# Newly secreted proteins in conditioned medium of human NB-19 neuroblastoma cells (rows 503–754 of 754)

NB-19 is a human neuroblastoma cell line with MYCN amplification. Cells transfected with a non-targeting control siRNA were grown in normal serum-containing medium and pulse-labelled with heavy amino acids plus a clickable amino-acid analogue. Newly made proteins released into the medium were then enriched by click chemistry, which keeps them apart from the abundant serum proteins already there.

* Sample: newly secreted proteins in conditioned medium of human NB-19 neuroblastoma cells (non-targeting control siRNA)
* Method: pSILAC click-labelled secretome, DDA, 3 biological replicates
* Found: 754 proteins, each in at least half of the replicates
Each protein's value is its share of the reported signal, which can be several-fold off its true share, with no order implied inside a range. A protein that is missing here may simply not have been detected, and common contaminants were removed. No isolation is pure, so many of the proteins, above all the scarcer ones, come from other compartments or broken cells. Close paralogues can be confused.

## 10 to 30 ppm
Gene name,Description
ACAT2,"Acetyl-CoA acetyltransferase, cytosolic"
ACLY,ATP-citrate synthase
ACTC1,"Actin, alpha cardiac muscle 1"
AHSA1,Activator of 90 kDa heat shock protein ATPase homolog 1
ASAH1,Acid ceramidase
B4GAT1,"Beta-1,4-glucuronyltransferase 1"
BPNT2,"Golgi-resident adenosine 3',5'-bisphosphate 3'-phosphatase"
BZW2,eIF5-mimic protein 1
C3,Complement C3
CDC37,Hsp90 co-chaperone Cdc37
CHCHD2,Coiled-coil-helix-coiled-coil-helix domain-containing protein 2
CILP2,Cartilage intermediate layer protein 2
COL4A1,Collagen alpha-1(IV) chain
DBN1,Drebrin
EFNB1,Ephrin-B1
ENSA,Alpha-endosulfine
ETF1,Eukaryotic peptide chain release factor subunit 1
FAM171A1,Protein FAM171A1
FLNC,Filamin-C
GABARAPL2,Gamma-aminobutyric acid receptor-associated protein-like 2
GLB1,Beta-galactosidase
HDGF,Hepatoma-derived growth factor
HNRNPA3,Heterogeneous nuclear ribonucleoprotein A3
KTN1,Kinectin
LIPA,Lysosomal acid lipase/cholesteryl ester hydrolase
LTBP1,Latent-transforming growth factor beta-binding protein 1
MKI67,Proliferation marker protein Ki-67
MOB1B,MOB kinase activator 1B
NEO1,Neogenin
PITPNB,Phosphatidylinositol transfer protein beta isoform
PLXNB2,Plexin-B2
RAD23B,UV excision repair protein RAD23 homolog B
RDX,Radixin
RMDN3,Regulator of microtubule dynamics protein 3
SAE1,SUMO-activating enzyme subunit 1
SAFB2,Scaffold attachment factor B2
SCPEP1,Retinoid-inducible serine carboxypeptidase
SEPTIN9,Septin-9
ST3GAL6,"Type 2 lactosamine alpha-2,3-sialyltransferase"
STAM,Signal transducing adapter molecule 1
STRAP,Serine-threonine kinase receptor-associated protein
TLN1,Talin-1
UBA1,Ubiquitin-like modifier-activating enzyme 1
UBE2D3,Ubiquitin-conjugating enzyme E2 D3
UFD1,Ubiquitin recognition factor in ER-associated degradation protein 1
WFIKKN2,"WAP, Kazal, immunoglobulin, Kunitz and NTR domain-containing protein 2"
XRCC6,X-ray repair cross-complementing protein 6

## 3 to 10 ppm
Symbol,Protein
ADAMTS17,A disintegrin and metalloproteinase with thrombospondin motifs 17
ADAMTS19,A disintegrin and metalloproteinase with thrombospondin motifs 19
ADAMTS2,A disintegrin and metalloproteinase with thrombospondin motifs 2
ADGRL2,Adhesion G protein-coupled receptor L2
AK2,"Adenylate kinase 2, mitochondrial"
ANGPTL2,Angiopoietin-related protein 2
ARID1A,AT-rich interactive domain-containing protein 1A
ATP1A1,Sodium/potassium-transporting ATPase subunit alpha-1
ATXN2L,Ataxin-2-like protein
B3GNT2,"N-acetyllactosaminide beta-1,3-N-acetylglucosaminyltransferase 2"
BASP1,Brain acid soluble protein 1
BCAT1,"Branched-chain-amino-acid aminotransferase, cytosolic"
CACHD1,VWFA and cache domain-containing protein 1
CALR,Calreticulin
CANX,Calnexin
CASK,Peripheral plasma membrane protein CASK
CBX1,Chromobox protein homolog 1
CCDC124,Coiled-coil domain-containing protein 124
CD248,Endosialin
CD81,CD81 antigen
CDH11,Cadherin-11
CLINT1,Clathrin interactor 1
COL5A1,Collagen alpha-1(V) chain
COL6A3,Collagen alpha-3(VI) chain
CPD,Carboxypeptidase D
CRABP1,Cellular retinoic acid-binding protein 1
CRELD1,Protein disulfide isomerase CRELD1
CSTF1,Cleavage stimulation factor subunit 1
CSTF2,Cleavage stimulation factor subunit 2
CTNNA1,Catenin alpha-1
CTNNA2,Catenin alpha-2
CTTN,Src substrate cortactin
CXADR,Coxsackievirus and adenovirus receptor
DAZAP1,DAZ-associated protein 1
DCBLD2,"Discoidin, CUB and LCCL domain-containing protein 2"
DCTN2,Dynactin subunit 2
DDB1,DNA damage-binding protein 1
DDX1,ATP-dependent RNA helicase DDX1
DLG1,Disks large homolog 1
DNAJA1,DnaJ homolog subfamily A member 1
DNAJC9,DnaJ homolog subfamily C member 9
DNASE2,Deoxyribonuclease-2-alpha
DPP7,Dipeptidyl peptidase 2
DPY30,Protein dpy-30 homolog
DPYSL3,Dihydropyrimidinase-related protein 3
DSTN,Destrin
EFTUD2,116 kDa U5 small nuclear ribonucleoprotein component
EGFLAM,Pikachurin
EIF2S2,Eukaryotic translation initiation factor 2 subunit 2
EIF3CL,Eukaryotic translation initiation factor 3 subunit C-like protein
EP300,Histone acetyltransferase p300
EPHA10,Ephrin type-A receptor 10
EPRS1,Bifunctional glutamate/proline--tRNA ligase
ERP44,Endoplasmic reticulum resident protein 44
FAM20B,Glycosaminoglycan xylosylkinase
FLNA,Filamin-A
FSTL4,Follistatin-related protein 4
FTO,Alpha-ketoglutarate-dependent dioxygenase FTO
GALNT16,Polypeptide N-acetylgalactosaminyltransferase 16
GALNT7,N-acetylgalactosaminyltransferase 7
GATAD2B,Transcriptional repressor p66-beta
GNAS,Guanine nucleotide-binding protein G(s) subunit alpha isoforms XLas
GNS,N-acetylglucosamine-6-sulfatase
HMGCS1,"Hydroxymethylglutaryl-CoA synthase, cytoplasmic"
HNRNPF,Heterogeneous nuclear ribonucleoprotein F
HNRNPM,Heterogeneous nuclear ribonucleoprotein M
HNRNPR,Heterogeneous nuclear ribonucleoprotein R
HNRNPU,Heterogeneous nuclear ribonucleoprotein U
HSP90B1,Endoplasmin
HSPA9,"Stress-70 protein, mitochondrial"
HSPD1,"60 kDa heat shock protein, mitochondrial"
IPO7,Importin-7
IRF2BP2,Interferon regulatory factor 2-binding protein 2
ISYNA1,Inositol-3-phosphate synthase 1
JPT1,Jupiter microtubule associated homolog 1
KPNA6,Importin subunit alpha-7
LOXL2,Lysyl oxidase homolog 2
LRP1,Prolow-density lipoprotein receptor-related protein 1
MANEAL,"Glycoprotein endo-alpha-1,2-mannosidase-like protein"
MAT2A,S-adenosylmethionine synthase isoform type-2
MIA3,Transport and Golgi organization protein 1 homolog
MMP15,Matrix metalloproteinase-15
MSN,Moesin
NAA50,N-alpha-acetyltransferase 50
NCR3LG1,Natural cytotoxicity triggering receptor 3 ligand 1
NID2,Nidogen-2
NPC2,NPC intracellular cholesterol transporter 2
NPDC1,Neural proliferation differentiation and control protein 1
NUDT5,ADP-sugar pyrophosphatase
NUDT9,"ADP-ribose pyrophosphatase, mitochondrial"
NUMA1,Nuclear mitotic apparatus protein 1
OLFML3,Olfactomedin-like protein 3
P3H1,Prolyl 3-hydroxylase 1
PBDC1,Protein PBDC1
PCDH1,Protocadherin-1
PDIA4,Protein disulfide-isomerase A4
PLBD2,Putative phospholipase B-like 2
PLXNA1,Plexin-A1
PNP,Purine nucleoside phosphorylase
PPIH,Peptidyl-prolyl cis-trans isomerase H
PPM1A,Protein phosphatase 1A
PPP1CC,Serine/threonine-protein phosphatase PP1-gamma catalytic subunit
PPP2CB,Serine/threonine-protein phosphatase 2A catalytic subunit beta isoform
PRMT1,Protein arginine N-methyltransferase 1
PRRC2C,Protein PRRC2C
PSMD4,26S proteasome non-ATPase regulatory subunit 4
PSME3,Proteasome activator complex subunit 3
PTGES3,Prostaglandin E synthase 3
PTPRK,Receptor-type tyrosine-protein phosphatase kappa
PTPRN,Receptor-type tyrosine-protein phosphatase-like N
QSOX2,Sulfhydryl oxidase 2
RAD23A,UV excision repair protein RAD23 homolog A
RAE1,mRNA export factor RAE1
RANGAP1,Ran GTPase-activating protein 1
RAP1B,Ras-related protein Rap-1b
RBM39,RNA-binding protein 39
RCN1,Reticulocalbin-1
RCN3,Reticulocalbin-3
RRM2,Ribonucleoside-diphosphate reductase subunit M2
RRP15,RRP15-like protein
SDK1,Protein sidekick-1
SF3B3,Splicing factor 3B subunit 3
SLC38A10,Solute carrier family 38 member 10
SMARCA4,SWI/SNF-related matrix-associated actin-dependent regulator of chromatin subfamily A member 4
SNAP25,Synaptosomal-associated protein 25
SPOCK2,Testican-2
STAU1,Double-stranded RNA-binding protein Staufen homolog 1
SYT11,Synaptotagmin-11
TARS1,"Threonine--tRNA ligase 1, cytoplasmic"
TBCA,Tubulin-specific chaperone A
TBL1X,F-box-like/WD repeat-containing protein TBL1X
TCEAL4,Transcription elongation factor A protein-like 4
TCP1,T-complex protein 1 subunit alpha
TFG,Protein TFG
THBS2,Thrombospondin-2
THRAP3,Thyroid hormone receptor-associated protein 3
TOR1AIP2,Torsin-1A-interacting protein 2
TPP1,Tripeptidyl-peptidase 1
TPT1,Translationally-controlled tumor protein
TRIM28,Transcription intermediary factor 1-beta
TRIM29,Tripartite motif-containing protein 29
TRIR,Telomerase RNA component interacting RNase
TUBB3,Tubulin beta-3 chain
TXNDC15,Thioredoxin domain-containing protein 15
TXNL4A,Thioredoxin-like protein 4A
UBA2,SUMO-activating enzyme subunit 2
USP14,Ubiquitin carboxyl-terminal hydrolase 14
UXS1,UDP-glucuronic acid decarboxylase 1
VASN,Vasorin
VIP,VIP peptides
WBP11,WW domain-binding protein 11
WFIKKN1,"WAP, Kazal, immunoglobulin, Kunitz and NTR domain-containing protein 1"
ZFR,Zinc finger RNA-binding protein

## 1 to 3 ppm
Gene name,Name
AKAP8L,A-kinase anchor protein 8-like
CGREF1,Cell growth regulator with EF hand domain protein 1
DNAJA2,DnaJ homolog subfamily A member 2
ENPP2,Autotaxin
GALNT6,Polypeptide N-acetylgalactosaminyltransferase 6
GPC2,Glypican-2
GTF2F1,General transcription factor IIF subunit 1
HAGH,"Hydroxyacylglutathione hydrolase, mitochondrial"
HYPK,Huntingtin-interacting protein K
IMPA1,Inositol monophosphatase 1
LAMB2,Laminin subunit beta-2
LRRC59,Leucine-rich repeat-containing protein 59
MAPK1,Mitogen-activated protein kinase 1
MBTPS1,Membrane-bound transcription factor site-1 protease
MCTS1,Malignant T-cell-amplified sequence 1
MTAP,S-methyl-5'-thioadenosine phosphorylase
NPEPPS,Puromycin-sensitive aminopeptidase
NPTXR,Neuronal pentraxin receptor
NUDT21,Cleavage and polyadenylation specificity factor subunit 5
PAICS,Bifunctional phosphoribosylaminoimidazole carboxylase/phosphoribosylaminoimidazole succinocarboxamide synthetase
PICALM,Phosphatidylinositol-binding clathrin assembly protein
PLS3,Plastin-3
PPP1CB,Serine/threonine-protein phosphatase PP1-beta catalytic subunit
PPP1R2,Protein phosphatase inhibitor 2
PRSS56,Serine protease 56
RUFY3,Protein RUFY3
SDE2,Splicing regulator SDE2
SEMA3E,Semaphorin-3E
SEMA6D,Semaphorin-6D
SLC1A5,Neutral amino acid transporter B(0)
SNRNP200,U5 small nuclear ribonucleoprotein 200 kDa helicase
SNW1,SNW domain-containing protein 1
SRI,Sorcin
STAG2,Cohesin subunit SA-2
TCEA1,Transcription elongation factor A protein 1
TM9SF2,Transmembrane 9 superfamily member 2
TNPO1,Transportin-1
TXNDC16,Thioredoxin domain-containing protein 16
UBQLN4,Ubiquilin-4
UBXN7,UBX domain-containing protein 7
UCHL3,Ubiquitin carboxyl-terminal hydrolase isozyme L3
VEGFB,Vascular endothelial growth factor B
YLPM1,YLP motif-containing protein 1

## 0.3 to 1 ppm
Gene,Protein
AKAP8,A-kinase anchor protein 8
GPKOW,G-patch domain and KOW motifs-containing protein
ISLR2,Immunoglobulin superfamily containing leucine-rich repeat protein 2
PDCD6IP,Programmed cell death 6-interacting protein
PUM1,Pumilio homolog 1
SORT1,Sortilin

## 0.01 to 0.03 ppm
Gene,Name
AMY2A,Pancreatic alpha-amylase
CPN1,Carboxypeptidase N catalytic chain
THBS1,Thrombospondin-1